DJ-1 protein homolog E (DJ1E) in Arabidopsis thaliana

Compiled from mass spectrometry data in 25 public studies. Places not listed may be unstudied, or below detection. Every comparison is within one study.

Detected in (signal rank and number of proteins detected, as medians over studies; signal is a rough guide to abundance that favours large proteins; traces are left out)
  shoot: #1100 of 5300 (2 studies, 510 to 1600)
  root: #1100 of 5700 (6 studies, 380 to 2900)
  whole plant: #1600 of 4600 (5 studies, 1500 to 6800)
  seed: #2000 of 7800 (1 study)
  seedling (Arabidopsis thaliana with Actinacidiphila cocklensis): #1400 of 2400 (1 study)
  seedling (Arabidopsis thaliana with Actinacidiphila bryophytorum): #1400 of 2400 (1 study)
  leaf epidermis (Arabidopsis thaliana with Fusarium graminearum): #1900 of 3600 (1 study)
  seedling: #2300 of 4700 (9 studies, middle half 2000 to 2600)

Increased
  leaves of mature rosette of Arabidopsis thaliana | ciaf1-1 mutant vs wild type Col-0 | 1.3x (n=2)
  leaves of 28-day-old Arabidopsis thaliana plants | pNHP1 line vs wild type | 5.1x (n=3)
  leaves of 28-day-old Arabidopsis thaliana plants | pNHP2 line vs wild type | 6.4x (n=3)
  seedlings of Arabidopsis thaliana Col-0 | 150 mM NaCl for 2 days vs untreated, in Col-0 | 1.9x (n=3)
  12-day-old Arabidopsis thaliana seedlings | snap33-1 mutant vs wild type | 1.9x (n=3)
  whole Arabidopsis thaliana plants | var1-1 mutant vs wild type, under cold stress at 12 °C | 41x (n=3)
  shoots of 14-day-old Arabidopsis thaliana seedlings grown on MS Gelzan plates | proUBQ10::sfGFP-MfnG (OMY-producing) vs wild type | 2.1x (n=3)
  Arabidopsis thaliana plants | nitrogen starvation vs control with nitrogen, in atg5 knockout | 1.7x (n=4)
  Arabidopsis thaliana plants | nitrogen starvation vs control with nitrogen, in atg7 knockout | 1.5x (n=4)
  Arabidopsis thaliana plants | nitrogen starvation vs control with nitrogen, in atg8 nine-gene mutant | 1.7x (n=4)

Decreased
  roots of 11-day-old Arabidopsis thaliana seedlings | 10 mM KNO3 vs 1 mM KNO3, in anac mutant | 2.3x (n=3)